Uncharacterized protein (MGST3) in Cavia porcellus

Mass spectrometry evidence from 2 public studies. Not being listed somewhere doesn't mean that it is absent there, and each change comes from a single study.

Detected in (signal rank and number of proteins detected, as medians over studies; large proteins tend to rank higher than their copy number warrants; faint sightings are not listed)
- cochlea [no. 610 of 1300 (1 study)]
- sclera [no. 3200 of 6100 (1 study)]
- choroid [no. 3600 of 6700 (1 study)]